# Oryctolagus cuniculus UBA1 Ubiquitin-like modifier-activating enzyme 1

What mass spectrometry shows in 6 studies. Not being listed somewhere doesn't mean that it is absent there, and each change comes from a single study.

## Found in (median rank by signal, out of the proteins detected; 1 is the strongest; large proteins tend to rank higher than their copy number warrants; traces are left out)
- heart left ventricle: rank 270 of 4300 (1 study)
- liver (Oryctolagus cuniculus with Rabbit haemorrhagic disease virus): rank 220 of 1200 (1 study)
- liver: rank 220 of 800 (3 studies, 210 to 240)
- seminal plasma: rank 200 of 460 (1 study)

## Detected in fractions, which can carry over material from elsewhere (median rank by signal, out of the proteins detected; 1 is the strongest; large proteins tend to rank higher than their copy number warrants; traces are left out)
- brain, extracellular vesicles: rank 140 of 1600 (1 study)
- sperm, membranes: rank 190 of 680 (1 study)